**Lipoxygenase (LOX) in Zea mays**

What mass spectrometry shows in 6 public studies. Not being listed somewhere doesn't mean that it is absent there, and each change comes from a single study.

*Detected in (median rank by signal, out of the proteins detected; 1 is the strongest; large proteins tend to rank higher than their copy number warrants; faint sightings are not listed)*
- leaf [no. 15 of 1500 (1 study)]
- callus [no. 45 of 1400 (1 study)]
- root [no. 41 of 1000 (3 studies, 8 to 510)]

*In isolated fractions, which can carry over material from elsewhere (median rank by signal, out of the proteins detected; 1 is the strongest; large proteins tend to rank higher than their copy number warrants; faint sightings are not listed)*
- leaf, depleted of abundant proteins [no. 500 of 2100 (1 study)]

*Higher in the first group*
- callus induced in culture from immature zygotic embryos of maize Tuxpeño VS-535 vs immature zygotic embryos of maize Tuxpeño VS-535 | callus induced from immature embryo (one month) vs immature embryo | quantified only in Callus from immature (n=3)
- callus induced in culture from mature zygotic embryos of maize Tuxpeño VS-535 vs mature zygotic embryos of maize Tuxpeño VS-535 | callus induced from mature embryo (one month) vs mature embryo | quantified only in Callus from mature (n=3)
- leaves of popcorn (Zea mays) inbred plants at V4 stage inoculated with Bipolaris maydis | SLB-resistant line L66 vs susceptible line L51, 4 days after B. maydis inoculation | quantified only in resistant 4 days (n=3)
- RuBisCO-depleted leaf extracts of maize inbred B73 | drought (10 days) vs well-watered, in inbred B73 | 5.4-fold (n=3)